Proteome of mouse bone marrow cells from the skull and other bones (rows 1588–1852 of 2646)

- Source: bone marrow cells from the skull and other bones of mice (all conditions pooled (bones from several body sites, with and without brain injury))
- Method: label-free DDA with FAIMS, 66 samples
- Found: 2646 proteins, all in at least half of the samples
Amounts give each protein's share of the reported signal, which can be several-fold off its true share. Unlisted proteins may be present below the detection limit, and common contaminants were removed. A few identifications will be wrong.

- Emc1 [36 ppm, detected in 61 of 66]
- Ptpn1 [36 ppm, detected in 58 of 66]
- Ppp2r1b [36 ppm, detected in 47 of 66]
- Cstf1 [36 ppm, detected in 49 of 66]
- Arfgef1 [36 ppm, detected in 57 of 66]
- Dap [36 ppm, detected in 44 of 66]
- Pdk2 [36 ppm, detected in 34 of 66]
- Cebpe [36 ppm, detected in 48 of 66]
- Tpd52 [36 ppm, detected in 53 of 66]
- Prpf4 [36 ppm, detected in 55 of 66]
- Cnpy3 [36 ppm, detected in 50 of 66]
- Asrgl1 [36 ppm, detected in 63 of 66]
- Uba7 [36 ppm, detected in 51 of 66]
- Sec31a [36 ppm, detected in 53 of 66]
- Gyg1 [36 ppm, detected in 50 of 66]
- Kiaa0513 [35 ppm, detected in 53 of 66]
- Ifi47 [35 ppm, detected in 44 of 66]
- Nup133 [35 ppm, detected in 55 of 66]
- Sh3glb1 [35 ppm, detected in 53 of 66]
- Ankrd13a [35 ppm, detected in 49 of 66]
- Pepd [35 ppm, detected in 57 of 66]
- Stat5b [35 ppm, detected in 50 of 66]
- Srsf2 [35 ppm, detected in 38 of 66]
- Pstpip1 [35 ppm, detected in 49 of 66]
- Lsm14a [35 ppm, detected in 44 of 66]
- Sec11a [35 ppm, detected in 44 of 66]
- Unc13d [35 ppm, detected in 48 of 66]
- Cyb5b [35 ppm, detected in 50 of 66]
- Mrpl37 [35 ppm, detected in 59 of 66]
- Ahcyl1 [35 ppm, detected in 61 of 66]
- Ppp1cc [35 ppm, detected in 57 of 66]
- Crlf3 [35 ppm, detected in 48 of 66]
- Acsf2 [35 ppm, detected in 64 of 66]
- Copg2 [34 ppm, detected in 56 of 66]
- Atp6ap1 [34 ppm, detected in 41 of 66]
- Trappc8 [34 ppm, detected in 59 of 66]
- Dnajb6 [34 ppm, detected in 46 of 66]
- Fkbp5 [34 ppm, detected in 58 of 66]
- Cops5 [34 ppm, detected in 61 of 66]
- Mycbp [34 ppm, detected in 53 of 66]
- Kif4 [34 ppm, detected in 45 of 66]
- F5 [34 ppm, detected in 46 of 66]
- Ugt1a7 [34 ppm, detected in 48 of 66]
- Gak [34 ppm, detected in 59 of 66]
- Stk38 [34 ppm, detected in 47 of 66]
- Amdhd2 [34 ppm, detected in 56 of 66]
- Padi2 [34 ppm, detected in 47 of 66]
- Slc16a1 [34 ppm, detected in 60 of 66]
- Ampd2 [34 ppm, detected in 53 of 66]
- Tom1 [34 ppm, detected in 55 of 66]
- Herc4 [34 ppm, detected in 56 of 66]
- Rab35 [34 ppm, detected in 57 of 66]
- Gorasp2 [34 ppm, detected in 47 of 66]
- Skic8 [34 ppm, detected in 56 of 66]
- Myo5a [34 ppm, detected in 60 of 66]
- Lamtor5 [34 ppm, detected in 61 of 66]
- Xrn2 [34 ppm, detected in 48 of 66]
- Uap1l1 [34 ppm, detected in 60 of 66]
- Casp1 [34 ppm, detected in 49 of 66]
- Ncapg [34 ppm, detected in 48 of 66]
- Ndufv2 [34 ppm, detected in 40 of 66]
- Prmt1 [33 ppm, detected in 59 of 66]
- Acaca [33 ppm, detected in 59 of 66]
- Eef1e1 [33 ppm, detected in 55 of 66]
- Poldip3 [33 ppm, detected in 57 of 66]
- Sin3a [33 ppm, detected in 44 of 66]
- Ptpn7 [33 ppm, detected in 46 of 66]
- Cul1 [33 ppm, detected in 55 of 66]
- Ptprj [33 ppm, detected in 57 of 66]
- Osbpl8 [33 ppm, detected in 51 of 66]
- Ecpas [33 ppm, detected in 57 of 66]
- Agk [33 ppm, detected in 59 of 66]
- Wdfy4 [33 ppm, detected in 50 of 66]
- Ppm1a [33 ppm, detected in 53 of 66]
- Usp24 [33 ppm, detected in 53 of 66]
- Dtymk [33 ppm, detected in 50 of 66]
- Hsdl2 [32 ppm, detected in 59 of 66]
- Uchl1 [32 ppm, detected in 38 of 66]
- Irgm1 [32 ppm, detected in 61 of 66]
- Csnk2a2 [32 ppm, detected in 52 of 66]
- Rae1 [32 ppm, detected in 55 of 66]
- Orm1 [32 ppm, detected in 38 of 66]
- Rasa3 [32 ppm, detected in 58 of 66]
- Taok3 [32 ppm, detected in 49 of 66]
- Rassf2 [32 ppm, detected in 47 of 66]
- Ddx23 [32 ppm, detected in 51 of 66]
- Apbb1ip [32 ppm, detected in 43 of 66]
- Tmem214 [32 ppm, detected in 55 of 66]
- Mprip [32 ppm, detected in 35 of 66]
- Ppp2r5a [32 ppm, detected in 58 of 66]
- Atl2 [32 ppm, detected in 52 of 66]
- Sord [32 ppm, detected in 59 of 66]
- Gcdh [32 ppm, detected in 57 of 66]
- Pdap1 [32 ppm, detected in 36 of 66]
- Apoe [31 ppm, detected in 56 of 66]
- Prkab1 [31 ppm, detected in 44 of 66]
- Clu [31 ppm, detected in 56 of 66]
- Cggbp1 [31 ppm, detected in 43 of 66]
- Idi1 [31 ppm, detected in 50 of 66]
- Igfals [31 ppm, detected in 43 of 66]
- Dock11 [31 ppm, detected in 52 of 66]
- Birc6 [31 ppm, detected in 56 of 66]
- Atp13a1 [31 ppm, detected in 58 of 66]
- Eps15l1 [31 ppm, detected in 51 of 66]
- Preb [31 ppm, detected in 60 of 66]
- Ube2k [31 ppm, detected in 52 of 66]
- Tmcc2 [31 ppm, detected in 53 of 66]
- Nit2 [31 ppm, detected in 56 of 66]
- Ndrg2 [31 ppm, detected in 41 of 66]
- Pold1 [31 ppm, detected in 47 of 66]
- Sema4a [31 ppm, detected in 42 of 66]
- Abcb7 [31 ppm, detected in 54 of 66]
- Ccar2 [31 ppm, detected in 52 of 66]
- Dguok [31 ppm, detected in 45 of 66]
- Gfm1 [31 ppm, detected in 54 of 66]
- Arglu1 [31 ppm, detected in 38 of 66]
- Atg3 [30 ppm, detected in 50 of 66]
- Hspa1a/Hspa1b [30 ppm, detected in 48 of 66]
- Pdk3 [30 ppm, detected in 57 of 66]
- Galns [30 ppm, detected in 45 of 66]
- Crip2 [30 ppm, detected in 57 of 66]
- Atp6v1h [30 ppm, detected in 58 of 66]
- Casp7 [30 ppm, detected in 45 of 66]
- Gfpt1 [30 ppm, detected in 61 of 66]
- Cul2 [30 ppm, detected in 52 of 66]
- Nudt9 [30 ppm, detected in 59 of 66]
- Tm9sf3 [30 ppm, detected in 50 of 66]
- Tmx4 [30 ppm, detected in 51 of 66]
- Ppp1r8 [30 ppm, detected in 53 of 66]
- Pstpip2 [30 ppm, detected in 41 of 66]
- Tbca [30 ppm, detected in 49 of 66]
- Trip13 [30 ppm, detected in 50 of 66]
- Ptgr3 [30 ppm, detected in 57 of 66]
- Fam3c [30 ppm, detected in 50 of 66]
- Arf4 [30 ppm, detected in 50 of 66]
- Supt5h [30 ppm, detected in 49 of 66]
- Sipa1 [30 ppm, detected in 51 of 66]
- Pld3 [30 ppm, detected in 60 of 66]
- Psmd14 [30 ppm, detected in 51 of 66]
- Pdxk [30 ppm, detected in 47 of 66]
- Dpysl3 [30 ppm, detected in 55 of 66]
- Pyhin1/Ifi214 [29 ppm, detected in 48 of 66]
- Dnpep [29 ppm, detected in 49 of 66]
- Pak1 [29 ppm, detected in 47 of 66]
- Myo1c [29 ppm, detected in 56 of 66]
- Son [29 ppm, detected in 47 of 66]
- Supt6h [29 ppm, detected in 54 of 66]
- Alpl [29 ppm, detected in 64 of 66]
- Ctnnd1 [29 ppm, detected in 62 of 66]
- Tomm40 [29 ppm, detected in 57 of 66]
- Npm3 [29 ppm, detected in 45 of 66]
- Vcam1 [29 ppm, detected in 51 of 66]
- Puf60 [29 ppm, detected in 35 of 66]
- Ube3a [29 ppm, detected in 54 of 66]
- Surf4 [29 ppm, detected in 48 of 66]
- Znf638 [29 ppm, detected in 55 of 66]
- Cope [29 ppm, detected in 46 of 66]
- Cd63 [29 ppm, detected in 43 of 66]
- Psmf1 [29 ppm, detected in 52 of 66]
- Gnpda1 [29 ppm, detected in 59 of 66]
- Scamp1 [29 ppm, detected in 55 of 66]
- Pde12 [29 ppm, detected in 59 of 66]
- Add2 [29 ppm, detected in 54 of 66]
- Prxl2b [29 ppm]
- Serpina1e [29 ppm, detected in 47 of 66]
- Ufc1 [28 ppm, detected in 49 of 66]
- Ppat [28 ppm, detected in 56 of 66]
- Cul3 [28 ppm, detected in 49 of 66]
- Tomm34 [28 ppm, detected in 56 of 66]
- Bcl2l13 [28 ppm, detected in 48 of 66]
- Treml1 [28 ppm, detected in 47 of 66]
- Fes [28 ppm, detected in 45 of 66]
- Wdr5 [28 ppm, detected in 48 of 66]
- Cnot1 [28 ppm, detected in 53 of 66]
- Prpsap2 [28 ppm, detected in 47 of 66]
- Uso1 [28 ppm, detected in 59 of 66]
- Rcn2 [28 ppm, detected in 46 of 66]
- Hpf1 [28 ppm, detected in 42 of 66]
- Ass1 [28 ppm, detected in 44 of 66]
- Sec23a [28 ppm, detected in 55 of 66]
- Pdcd4 [28 ppm, detected in 44 of 66]
- Arrb1 [28 ppm, detected in 53 of 66]
- Mvp [28 ppm, detected in 50 of 66]
- Msh6 [28 ppm, detected in 46 of 66]
- QNG1 [28 ppm, detected in 58 of 66]
- Atp6v1c1 [28 ppm, detected in 55 of 66]
- Ints3 [28 ppm, detected in 55 of 66]
- Chp1 [28 ppm, detected in 53 of 66]
- Ahctf1 [28 ppm, detected in 54 of 66]
- Itsn2 [28 ppm, detected in 54 of 66]
- Crat [28 ppm, detected in 56 of 66]
- Sort1 [28 ppm, detected in 57 of 66]
- Rps6ka3 [28 ppm, detected in 52 of 66]
- Ifi30 [27 ppm, detected in 39 of 66]
- Mcu [27 ppm, detected in 55 of 66]
- Rtn1 [27 ppm, detected in 40 of 66]
- Cacna2d1 [27 ppm, detected in 35 of 66]
- Nlrx1 [27 ppm, detected in 49 of 66]
- Cpne2 [27 ppm, detected in 59 of 66]
- Tsfm [27 ppm, detected in 55 of 66]
- Cisd2 [27 ppm, detected in 47 of 66]
- Synj2bp [27 ppm, detected in 56 of 66]
- Selenof [27 ppm, detected in 53 of 66]
- Aftph [27 ppm, detected in 47 of 66]
- Qdpr [27 ppm, detected in 47 of 66]
- Aurkb [27 ppm, detected in 39 of 66]
- Aqr [27 ppm, detected in 51 of 66]
- Hmgcl [27 ppm, detected in 52 of 66]
- Ankfy1 [27 ppm, detected in 56 of 66]
- Wdr82 [27 ppm, detected in 57 of 66]
- Ciapin1 [27 ppm, detected in 45 of 66]
- Mpeg1 [27 ppm, detected in 48 of 66]
- Eif3g [27 ppm, detected in 41 of 66]
- Pdcd5 [27 ppm, detected in 42 of 66]
- Ehd4 [27 ppm, detected in 55 of 66]
- Snrpf [27 ppm, detected in 45 of 66]
- Aldh1b1 [27 ppm, detected in 53 of 66]
- Sdcbp [27 ppm, detected in 58 of 66]
- Gls [27 ppm, detected in 54 of 66]
- Rbm14 [27 ppm, detected in 50 of 66]
- Ythdf3 [27 ppm, detected in 52 of 66]
- Dnaja3 [27 ppm, detected in 34 of 66]
- Mapkapk3 [26 ppm, detected in 43 of 66]
- Hspa4l [26 ppm, detected in 52 of 66]
- Wdr77 [26 ppm, detected in 53 of 66]
- Osbp [26 ppm, detected in 59 of 66]
- Cpa3 [26 ppm, detected in 34 of 66]
- Pacs1 [26 ppm, detected in 49 of 66]
- Gnaq [26 ppm, detected in 60 of 66]
- Psmb3 [26 ppm, detected in 46 of 66]
- Trmt112 [26 ppm, detected in 54 of 66]
- Prkar1a [26 ppm, detected in 53 of 66]
- Stx12 [26 ppm, detected in 43 of 66]
- Stub1 [26 ppm, detected in 44 of 66]
- Txn2 [26 ppm, detected in 41 of 66]
- Gmds [26 ppm, detected in 48 of 66]
- Cd82 [26 ppm, detected in 46 of 66]
- Stxbp5 [26 ppm, detected in 59 of 66]
- Wapl [26 ppm, detected in 44 of 66]
- Snx3 [26 ppm, detected in 52 of 66]
- Ndufb6 [26 ppm, detected in 34 of 66]
- Lyar [26 ppm, detected in 38 of 66]
- Tmbim6 [26 ppm, detected in 45 of 66]
- Mndal [26 ppm, detected in 45 of 66]
- Tap2 [26 ppm, detected in 47 of 66]
- Vnn1 [26 ppm, detected in 46 of 66]
- Adnp [26 ppm, detected in 57 of 66]
- Sltm [26 ppm, detected in 55 of 66]
- Lbp [26 ppm, detected in 47 of 66]
- Mcee [26 ppm, detected in 58 of 66]
- Ergic1 [26 ppm, detected in 50 of 66]
- Tbcel [26 ppm, detected in 52 of 66]
- Snap29 [26 ppm, detected in 48 of 66]
- Ppp4c [25 ppm, detected in 50 of 66]
- Snw1 [25 ppm, detected in 49 of 66]
- Itm2b [25 ppm, detected in 37 of 66]
- Gripap1 [25 ppm, detected in 49 of 66]
- Ctnnbl1 [25 ppm, detected in 44 of 66]
- Sirt2 [25 ppm, detected in 51 of 66]
- Tmed4 [25 ppm, detected in 44 of 66]
- Ykt6 [25 ppm, detected in 39 of 66]
- Tollip [25 ppm, detected in 44 of 66]
- Wdr12 [25 ppm, detected in 50 of 66]
- Exosc10 [25 ppm, detected in 54 of 66]
- Apaf1 [25 ppm, detected in 49 of 66]